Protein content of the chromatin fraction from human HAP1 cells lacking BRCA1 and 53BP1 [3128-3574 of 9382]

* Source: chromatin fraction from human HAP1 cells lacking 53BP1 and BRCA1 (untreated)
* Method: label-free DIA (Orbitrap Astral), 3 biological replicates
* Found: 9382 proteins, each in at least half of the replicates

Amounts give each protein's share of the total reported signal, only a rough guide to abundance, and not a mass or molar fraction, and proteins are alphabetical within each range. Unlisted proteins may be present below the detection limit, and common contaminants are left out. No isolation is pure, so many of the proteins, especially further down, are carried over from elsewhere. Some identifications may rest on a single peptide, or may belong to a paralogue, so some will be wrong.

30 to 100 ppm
Angio-associated migratory cell protein (AAMP); Alanine--tRNA ligase, mitochondrial (AARS2); ATP-binding cassette sub-family F member 3 (ABCF3); sn-1-specific diacylglycerol lipase ABHD11 (ABHD11); Abl interactor 1 (ABI1/ABI2); Arf-GAP with coiled-coil, ANK repeat and PH domain-containing protein 3 (ACAP3); Long-chain-fatty-acid--CoA ligase 1 (ACSL1); Long-chain-fatty-acid--CoA ligase 4 (ACSL4/ACSL3); Acetyl-coenzyme A synthetase 2-like, mitochondrial (ACSS1); Alpha-centractin (ACTR1A); Aminoacylase-1 (ACY1); Acylphosphatase-1 (ACYP1); Disintegrin and metalloproteinase domain-containing protein 10 (ADAM10); Gamma-adducin (ADD3); ATPase family gene 2 protein homolog A (AFG2A); Protein argonaute-2 (AGO2); Alkyldihydroxyacetonephosphate synthase, peroxisomal (AGPS).
Allograft inflammatory factor 1-like (AIF1L); Aldehyde dehydrogenase family 16 member A1 (ALDH16A1); Aldehyde dehydrogenase, dimeric NADP-preferring (ALDH3A1/ALDH3A2); Ankyrin-2 (ANK2/AFG3L2); Ankyrin-3 (ANK3); Annexin A7 (ANXA7); ADP-ribosylation factor 6 (ARF6); ADP-ribosylation factor GTPase-activating protein 2 (ARFGAP2); Rho GTPase-activating protein 17 (ARHGAP17); Rho GTPase-activating protein 18 (ARHGAP18); Beta-arrestin-2 (ARRB2); Ankyrin repeat and SOCS box protein 3 (ASB3); Ankyrin repeat and SOCS box protein 6 (ASB6); Activating signal cointegrator 1 complex subunit 1 (ASCC1); Probable bifunctional dTTP/UTP pyrophosphatase/methyltransferase protein (ASMTL); ATPase family AAA domain-containing protein 2 (ATAD2); Ubiquitin-like modifier-activating enzyme ATG7 (ATG7).
ATP synthase F(0) complex subunit C1, mitochondrial (ATP5MC1/ATP5MC3/ATP5MC2); Ataxin-3 (ATXN3); Ataxin-7-like protein 3B (ATXN7L3B); Methylglutaconyl-CoA hydratase, mitochondrial (AUH); Galactosylgalactosylxylosylprotein 3-beta-glucuronosyltransferase 3 (B3GAT3); BRISC and BRCA1-A complex member 2 (BABAM2); BAR/IMD domain-containing adapter protein 2 (BAIAP2); Barrier-to-autointegration factor (BANF1); BCL-6 corepressor (BCOR); Myc box-dependent-interacting protein 1 (BIN1); RecQ-like DNA helicase BLM (BLM); Serine hydrolase BPHL (BPHL); Bromodomain and WD repeat-containing protein 3 (BRWD3); Mitotic checkpoint serine/threonine-protein kinase BUB1 (BUB1); BUD13 homolog (BUD13); Protein Njmu-R1 (C17orf75); Uncharacterized protein C19orf47 (C19orf47).
C2 calcium-dependent domain-containing protein 4C (C2CD4C); Ashwin (C2orf49); Caspase activity and apoptosis inhibitor 1 (CAAP1); CASP8-associated protein 2 (CASP8AP2); E3 ubiquitin-protein ligase Hakai (CBLL1); 3-oxoacyl-[acyl-carrier-protein] reductase (CBR4); Coiled-coil domain-containing protein 134 (CCDC134); Coiled-coil domain-containing protein 18 (CCDC18); Coiled-coil domain-containing protein 25 (CCDC25); Coiled-coil domain-containing protein 43 (CCDC43); Thyroid transcription factor 1-associated protein 26 (CCDC59); Coiled-coil domain-containing protein 97 (CCDC97); G2/mitotic-specific cyclin-B2 (CCNB2); Cell division cycle protein 20 homolog (CDC20); Cell division cycle protein 23 homolog (CDC23); Ubiquitin-conjugating enzyme E2 R1 (CDC34); Cdc42 effector protein 1 (CDC42EP1).
Cell division control protein 45 homolog (CDC45); CDKN2A-interacting protein (CDKN2AIP); CCAAT/enhancer-binding protein zeta (CEBPZ); Centromere protein M (CENPM); Centrosomal protein of 85 kDa-like (CEP85L); Choline dehydrogenase, mitochondrial (CHDH); Serine/threonine-protein kinase Chk1 (CHEK1); Rab proteins geranylgeranyltransferase component A 1 (CHM); Probable cytosolic iron-sulfur protein assembly protein CIAO1 (CIAO1); N-acylneuraminate cytidylyltransferase (CMAS); Cap-specific mRNA (nucleoside-2'-O-)-methyltransferase 1 (CMTR1); CCR4-NOT transcription complex subunit 3 (CNOT3); CCR4-NOT transcription complex subunit 9 (CNOT9); Conserved oligomeric Golgi complex subunit 4 (COG4); Conserved oligomeric Golgi complex subunit 6 (COG6); Collagen alpha-1(XII) chain (COL12A1); COP9 signalosome complex subunit 7b (COPS7B).
Atypical kinase COQ8A, mitochondrial (COQ8A); Coronin-1A (CORO1A); Cytochrome c oxidase assembly protein COX19 (COX19); Carnitine O-acetyltransferase (CRAT); Ketimine reductase mu-crystallin (CRYM); Casein kinase I isoform delta (CSNK1D); Lysosomal protective protein (CTSA); CUE domain-containing protein 2 (CUEDC2); Cullin-2 (CUL2); Cytochrome P450 20A1 (CYP20A1); Diacylglycerol lipase-beta (DAGLB); Acyl-CoA-binding protein (DBI); Drebrin-like protein (DBNL); Dynactin subunit 3 (DCTN3); DCN1-like protein 5 (DCUN1D5); DET1- and DDB1-associated protein 1 (DDA1); Putative hydrolase DDAH2 (DDAH2).
DNA damage-binding protein 2 (DDB2); Desumoylating isopeptidase 1 (DESI1); ATP-dependent RNA helicase DHX29 (DHX29); Pre-mRNA-splicing factor ATP-dependent RNA helicase PRP16 (DHX38); Protein diaphanous homolog 2 (DIAPH2); Death-inducer obliterator 1 (DIDO1); Disco-interacting protein 2 homolog B (DIP2B); Dynein axonemal assembly factor 10 (DNAAF10); DnaJ homolog subfamily B member 6 (DNAJB6); Aspartyl aminopeptidase (DNPEP); Dedicator of cytokinesis protein 6 (DOCK6/DOCK7); 2-(3-amino-3-carboxypropyl)histidine synthase subunit 1 (DPH1); Dihydropyrimidinase-related protein 3 (DPYSL3); Denticleless protein homolog (DTL); tRNA-dihydrouridine(20) synthase [NAD(P)+]-like (DUS2); tRNA-dihydrouridine(47) synthase [NAD(P)(+)]-like (DUS3L); Dual specificity protein phosphatase 12 (DUSP12).
Ephrin-B1 (EFNB1); RNA polymerase II elongation factor ELL (ELL); Elongator complex protein 2 (ELP2); Elongator complex protein 4 (ELP4); E1A-binding protein p400 (EP400); Band 4.1-like protein 5 (EPB41L5); Ephrin type-B receptor 4 (EPHB4); Epsin-3 (EPN3/EPN1); Epidermal growth factor receptor substrate 15 (EPS15); GTPase Era, mitochondrial (ERAL1); Endoplasmic reticulum-Golgi intermediate compartment protein 1 (ERGIC1); N-acetyltransferase ESCO2 (ESCO2); Exocyst complex component 4 (EXOC4); Exocyst complex component 6 (EXOC6); Putative uncharacterized protein FAM120A2P (FAM120A2P/FAM120A); Constitutive coactivator of PPAR-gamma-like protein 2 (FAM120C); Protein FAM136A (FAM136A).
Protein FAM186B (FAM186B); Protein FAM3C (FAM3C); Protein FAM98B (FAM98B); Fermitin family homolog 1 (FERMT1); Four and a half LIM domains protein 2 (FHL2); Peptidyl-prolyl cis-trans isomerase FKBP2 (FKBP2); Ketosamine-3-kinase (FN3KRP); Formin-binding protein 1 (FNBP1); Protein farnesyltransferase subunit beta (FNTB); Protein FRG1 (FRG1); Tissue alpha-L-fucosidase (FUCA1); Galactose mutarotase (GALM); N-acetylgalactosaminyltransferase 7 (GALNT7); 1,4-alpha-glucan-branching enzyme (GBE1); Golgi-specific brefeldin A-resistance guanine nucleotide exchange factor 1 (GBF1); Glutaryl-CoA dehydrogenase, mitochondrial (GCDH); Gem-associated protein 6 (GEMIN6).
Golgi to ER traffic protein 4 homolog (GET4); GDP-L-fucose synthase (GFUS); Beta-galactosidase-1-like protein (GLB1L); GMP reductase 2 (GMPR2); Golgin subfamily A member 2 (GOLGA2); Golgin subfamily B member 1 (GOLGB1); Glycerophosphocholine phosphodiesterase GPCPD1 (GPCPD1); Glycogen synthase kinase-3 alpha (GSK3A); Transcription initiation factor IIA subunit 2 (GTF2A2); G2 and S phase-expressed protein 1 (GTSE1); GDH/6PGL endoplasmic bifunctional protein (H6PD); Very-long-chain (3R)-3-hydroxyacyl-CoA dehydratase 2 (HACD2); 2-hydroxyacyl-CoA lyase 1 (HACL1); HAUS augmin-like complex subunit 4 (HAUS4); Histone deacetylase 3 (HDAC3/HDAC1/HDAC2); Protein deacetylase HDAC6 (HDAC6); Haloacid dehalogenase-like hydrolase domain-containing protein 2 (HDHD2).
Probable E3 ubiquitin-protein ligase HERC4 (HERC4); Putative HLA class I histocompatibility antigen, alpha chain H (HLA-H/HLA-A/HLA-C); Checkpoint protein HUS1 (HUS1); Interferon-induced protein with tetratricopeptide repeats 5 (IFIT5); Intraflagellar transport protein 27 homolog (IFT27); Insulin-like growth factor-binding protein 2 (IGFBP2); Integrator complex subunit 1 (INTS1); Integrator complex subunit 10 (INTS10); Integrator complex subunit 4 (INTS4); Interferon regulatory factor 3 (IRF3); Integral membrane protein 2C (ITM2C); Influenza virus NS1A-binding protein (IVNS1ABP); Bifunctional arginine demethylase and lysyl-hydroxylase JMJD6 (JMJD6); Junction-mediating and -regulatory protein (JMY); Katanin p60 ATPase-containing subunit A1 (KATNA1); BTB/POZ domain-containing protein KCTD3 (KCTD3); Uncharacterized protein KIAA2013 (KIAA2013).
Kinesin-like protein KIF1C (KIF1C/KIF1B/KIF1A); Kinesin-like protein KIF23 (KIF23); Kinesin-like protein KIFC1 (KIFC1); Kinesin light chain 2 (KLC2); Kelch-like protein 9 (KLHL9/KLHL13); Killer cell lectin-like receptor subfamily G member 2 (KLRG2); Protein KRI1 homolog (KRI1); Serine beta-lactamase-like protein LACTB, mitochondrial (LACTB); Endoribonuclease LACTB2 (LACTB2); Laminin subunit gamma-1 (LAMC1); Lysosomal acid lipase/cholesteryl ester hydrolase (LIPA); Lipase maturation factor 2 (LMF2); Leucine-rich repeat-containing protein 57 (LRRC57); Protein LSM12 (LSM12); Tyrosine-protein kinase Lyn (LYN); Mitotic spindle assembly checkpoint protein MAD2B (MAD2L2); Dual specificity mitogen-activated protein kinase kinase 3 (MAP2K3/MAP2K6).
Dual specificity mitogen-activated protein kinase kinase 4 (MAP2K4); Mitogen-activated protein kinase kinase kinase kinase 5 (MAP4K5); E3 ubiquitin-protein ligase MARCHF5 (MARCHF5); Methionine--tRNA ligase, mitochondrial (MARS2); Muscleblind-like protein 1 (MBNL1); Methylcrotonoyl-CoA carboxylase subunit alpha, mitochondrial (MCCC1); Enoyl-[acyl-carrier-protein] reductase, mitochondrial (MECR); Mediator of RNA polymerase II transcription subunit 15 (MED15); Mediator of RNA polymerase II transcription subunit 23 (MED23); eEF1A lysine and N-terminal methyltransferase (METTL13); N(6)-adenosine-methyltransferase catalytic subunit METTL3 (METTL3); MAX gene-associated protein (MGA); Migration and invasion enhancer 1 (MIEN1); Myeloid leukemia factor 2 (MLF2); Protein ENL (MLLT1); Corrinoid adenosyltransferase MMAB (MMAB); Neprilysin (MME).
DBH-like monooxygenase protein 1 (MOXD1); Mannose-6-phosphate isomerase (MPI); Myosin phosphatase Rho-interacting protein (MPRIP); Large ribosomal subunit protein uL13m (MRPL13); Large ribosomal subunit protein uL2m (MRPL2); Large ribosomal subunit protein uL30m (MRPL30); Large ribosomal subunit protein bL33m (MRPL33); Large ribosomal subunit protein mL40 (MRPL40); Small ribosomal subunit protein uS15m (MRPS15); Small ribosomal subunit protein mS40 (MRPS18B); Small ribosomal subunit protein mS25 (MRPS25); Small ribosomal subunit protein bS6m (MRPS6); Methylsterol monooxygenase 1 (MSMO1); Phosphatidylinositol-3-phosphate phosphatase MTMR1 (MTMR1); Phosphatidylinositol-3,5-bisphosphate 3-phosphatase MTMR2 (MTMR2); Metaxin-1 (MTX1); Myeloid differentiation primary response protein MyD88 (MYD88).
NEDD4-binding protein 1 (N4BP1); N-alpha-acetyltransferase 35, NatC auxiliary subunit (NAA35); N-acetyl-D-glucosamine kinase (NAGK); NBAS subunit of NRZ tethering complex (NBAS); Neurochondrin (NCDN); Cytoplasmic protein NCK2 (NCK2); Kinetochore protein NDC80 homolog (NDC80); Nuclear distribution protein nudE homolog 1 (NDE1); NADH dehydrogenase [ubiquinone] 1 alpha subcomplex subunit 10, mitochondrial (NDUFA10); NADH dehydrogenase [ubiquinone] 1 alpha subcomplex subunit 9, mitochondrial (NDUFA9); Protein arginine methyltransferase NDUFAF7, mitochondrial (NDUFAF7); NADH dehydrogenase [ubiquinone] 1 beta subcomplex subunit 4 (NDUFB4); NADH dehydrogenase [ubiquinone] iron-sulfur protein 6, mitochondrial (NDUFS6); NADH dehydrogenase [ubiquinone] iron-sulfur protein 7, mitochondrial (NDUFS7); NADH dehydrogenase [ubiquinone] flavoprotein 1, mitochondrial (NDUFV1); Nectin-1 (NECTIN1); Nectin-2 (NECTIN2).
Negative elongation factor C/D (NELFCD); Neogenin (NEO1); Nuclear factor of activated T-cells 5 (NFAT5); Protein Niban 2 (NIBAN2); Deaminated glutathione amidase (NIT1); Homeobox protein Nkx-2.2 (NKX2-2); Notchless protein homolog 1 (NLE1); Nucleolar protein 8 (NOL8); Probable aminopeptidase NPEPL1 (NPEPL1); Histone-lysine N-methyltransferase NSD2 (NSD2); Cytosolic Fe-S cluster assembly factor NUBP2 (NUBP2); Acyl-coenzyme A diphosphatase NUDT19 (NUDT19); Bis(5'-nucleosyl)-tetraphosphatase [asymmetrical] (NUDT2); Diphosphoinositol polyphosphate phosphohydrolase 1 (NUDT3); ADP-ribose pyrophosphatase, mitochondrial (NUDT9); Obscurin (OBSCN); ORM1-like protein 1 (ORMDL1).
tRNA N6-adenosine threonylcarbamoyltransferase, mitochondrial (OSGEPL1); Osteoclast-stimulating factor 1 (OSTF1); Serine/threonine-protein kinase PAK 1 (PAK1); Protein PAXX (PAXX); Pre-B-cell leukemia transcription factor 1 (PBX1); Protocadherin beta-2 (PCDHB2); Protein pelota homolog (PELO); PHD finger protein 12 (PHF12); PHD finger protein 23 (PHF23); PHD and RING finger domain-containing protein 1 (PHRF1); E3 SUMO-protein ligase PIAS1 (PIAS1/PIAS2); GPI-anchor transamidase (PIGK); Phosphatidylinositol 4-phosphate 3-kinase C2 domain-containing subunit alpha (PIK3C2A); Protein PIMREG (PIMREG); Phosphatidylinositol 5-phosphate 4-kinase type-2 gamma (PIP4K2C); Cytosolic phospholipase A2 (PLA2G4A); Phospholipase A and acyltransferase 3 (PLAAT3).
Inactive phospholipase C-like protein 2 (PLCL2); Polyamine-modulated factor 1 (PMF1); Protein O-glucosyltransferase 1 (POGLUT1); DNA-directed RNA polymerase I subunit RPA1 (POLR1A); DNA-directed RNA polymerase III subunit RPC3 (POLR3C); Protein O-mannose kinase (POMK); Protection of telomeres protein 1 (POT1); POU domain, class 4, transcription factor 2 (POU4F2); POU domain, class 5, transcription factor 1 (POU5F1); Liprin-alpha-1 (PPFIA1); Phostensin (PPP1R18); Neurabin-2 (PPP1R9B); Serine/threonine-protein phosphatase 2B catalytic subunit beta isoform (PPP3CB/PPP3CC/PPP3CA); Peptidylprolyl isomerase domain and WD repeat-containing protein 1 (PPWD1); PR domain zinc finger protein 10 (PRDM10); PRELI domain-containing protein 1, mitochondrial (PRELID1); 5'-AMP-activated protein kinase catalytic subunit alpha-1 (PRKAA1).
Protein kinase C delta type (PRKCD); Protein kinase C iota type (PRKCI); Pre-mRNA-splicing factor 38B (PRPF38B); Proline-rich protein 36 (PRR36); Phosphoribosyltransferase domain-containing protein 1 (PRTFDC1); Protein prenyltransferase alpha subunit repeat-containing protein 1 (PTAR1); Phosphatidylserine synthase 2 (PTDSS2); Focal adhesion kinase 1 (PTK2); Queuine tRNA-ribosyltransferase accessory subunit 2 (QTRT2); Ras-related protein Rab-12 (RAB12); Ras-related protein Rab-3A (RAB3A); Ras-related protein Rab-8B (RAB8B); Rab-like protein 3 (RABL3); RNA-binding protein 12B (RBM12B); Putative RNA-binding protein 15B (RBM15B/RBM15); RNA-binding protein 34 (RBM34); RNA-binding motif protein, X-linked 2 (RBMX2).
Retinol-binding protein 1 (RBP1); Recombining binding protein suppressor of hairless (RBPJ); Retinol dehydrogenase 14 (RDH14); ATP-dependent DNA helicase Q5 (RECQL5); RAB11-binding protein RELCH (RELCH); Chaperone Ric-8A (RIC8A); mRNA-capping enzyme (RNGTT); Protein XRP2 (RP2); RNA polymerase II-associated protein 3 (RPAP3); Rab effector Noc2 (RPH3AL); Large ribosomal subunit protein eL39 (RPL39/RPL39P5); Ribonuclease P protein subunit p25 (RPP25); Ribonuclease P protein subunit p25-like protein (RPP25L); Mitochondrial mRNA pseudouridine synthase RPUSD3 (RPUSD3); Ras-related GTP-binding protein A (RRAGA); Ras-responsive element-binding protein 1 (RREB1); RNA polymerase I-specific transcription initiation factor RRN3 (RRN3).
RUN and FYVE domain-containing protein 1 (RUFY1); RUS family member 1 (RUSF1); Sacsin (SACS); Protein strawberry notch homolog 1 (SBNO1/SBNO2); N-terminal kinase-like protein (SCYL1); Protein SDA1 homolog (SDAD1); Splicing regulator SDE2 (SDE2); Selenoprotein F (SELENOF); Protein adenylyltransferase SelO, mitochondrial (SELENOO); Histone-lysine N-methyltransferase SETD7 (SETD7); Splicing factor 3B subunit 5 (SF3B5); NAD-dependent protein deacetylase sirtuin-1 (SIRT1); NAD-dependent protein deacylase sirtuin-5, mitochondrial (SIRT5); Superkiller complex protein 2 (SKIC2); Superkiller complex protein 3 (SKIC3); Ski-like protein (SKIL); Tricarboxylate transport protein, mitochondrial (SLC25A1).
Mitochondrial 2-oxoglutarate/malate carrier protein (SLC25A11); Long-chain fatty acid transport protein 2 (SLC27A2); Long-chain fatty acid transport protein 4 (SLC27A4); Equilibrative nucleobase transporter 1 (SLC43A3); Choline transporter-like protein 1 (SLC44A1); STE20-like serine/threonine-protein kinase (SLK); SWI/SNF-related matrix-associated actin-dependent regulator of chromatin subfamily D member 1 (SMARCD1); Small integral membrane protein 20 (SMIM20); Protein-lysine N-trimethyltransferase SMYD5 (SMYD5); Smad nuclear-interacting protein 1 (SNIP1); Beta-1-syntrophin (SNTB1); Snurportin-1 (SNUPN); Sorting nexin-9 (SNX9); Vinexin (SORBS3); Sortilin (SORT1); Spindlin-1 (SPIN1); Spindlin interactor and repressor of chromatin-binding protein (SPINDOC).
Squalene monooxygenase (SQLE); Splicing regulatory glutamine/lysine-rich protein 1 (SREK1); Single-stranded DNA-binding protein 2 (SSBP2/SSBP4/SSBP3); Protein phosphatase Slingshot homolog 3 (SSH3); StAR-related lipid transfer protein 7, mitochondrial (STARD7); Serine/threonine-protein kinase 10 (STK10/SLK); Serine/threonine-protein kinase 24 (STK24); Serine/threonine-protein kinase 4 (STK4); Stomatin (STOM); Striatin-3 (STRN3); SUZ RNA-binding domain-containing (SZRD1); Protein TANC2 (TANC2); TBC1 domain family member 23 (TBC1D23); TBC1 domain family member 4 (TBC1D4); Tubulin-specific chaperone C (TBCC); TATA-box-binding protein (TBP); Transducin-like enhancer protein 2 (TLE2/TLE3/TLE4).
TLE family member 5 (TLE5); Transmembrane protein 11, mitochondrial (TMEM11); Proton-transporting V-type ATPase complex assembly regulator TMEM9 (TMEM9); Protein O-mannosyl-transferase TMTC4 (TMTC4); TOM1-like protein 1 (TOM1L1); Mitochondrial import receptor subunit TOM22 homolog (TOMM22); Torsin-1A-interacting protein 2 (TOR1AIP2); EKC/KEOPS complex subunit TPRKB (TPRKB); Translocating chain-associated membrane protein 1 (TRAM1); Cdc42-interacting protein 4 (TRIP10); Mitochondrial tRNA-specific 2-thiouridylase 1 (TRMU); Translin-associated protein X (TSNAX); U5 small nuclear ribonucleoprotein TSSC4 (TSSC4); Tetratricopeptide repeat protein 27 (TTC27); Tetratricopeptide repeat protein 28 (TTC28); Tetratricopeptide repeat protein 4 (TTC4); Transcription termination factor 2 (TTF2).
Dual specificity protein kinase TTK (TTK); Twisted gastrulation protein homolog 1 (TWSG1); Thioredoxin, mitochondrial (TXN2); Thioredoxin domain-containing protein 11 (TXNDC11); Thioredoxin reductase 2, mitochondrial (TXNRD2); Ubiquitin conjugation factor E4 B (UBE4B); Ubinuclein-1 (UBN1); E3 ubiquitin-protein ligase UBR5 (UBR5); Serine/threonine-protein kinase ULK3 (ULK3); Ubiquinol-cytochrome c reductase complex assembly factor 2 (UQCC2); Cytochrome b-c1 complex subunit 8 (UQCRQ); Ubiquitin carboxyl-terminal hydrolase 13 (USP13); Ubiquitin carboxyl-terminal hydrolase 46 (USP46); Ubiquitin carboxyl-terminal hydrolase 8 (USP8); Versican core protein (VCAN); Intermembrane lipid transfer protein VPS13A (VPS13A); Vacuolar protein sorting-associated protein 18 homolog (VPS18).
Vacuolar protein-sorting-associated protein 25 (VPS25); Vacuolar protein sorting-associated protein 37C (VPS37C); Vacuolar protein sorting-associated protein 45 (VPS45); Wings apart-like protein homolog (WAPL); WD repeat domain phosphoinositide-interacting protein 3 (WDR45B); Protein wntless homolog (WLS); Pre-mRNA-splicing regulator WTAP (WTAP); E3 ubiquitin-protein ligase XIAP (XIAP); Exportin-4 (XPO4); 5'-3' exoribonuclease 1 (XRN1); YEATS domain-containing protein 2 (YEATS2); YEATS domain-containing protein 4 (YEATS4); ATP-dependent zinc metalloprotease YME1L1 (YME1L1); Transcription factor YY2 (YY2/YY1); AN1-type zinc finger protein 5 (ZFAND5); Zinc finger MYM-type protein 2 (ZMYM2); Zinc finger protein 106 (ZNF106).
Zinc finger protein 385B (ZNF385B); Zinc finger protein 462 (ZNF462); Zinc finger protein 609 (ZNF609); Zinc finger protein 687 (ZNF687); Protein zwilch homolog (ZWILCH).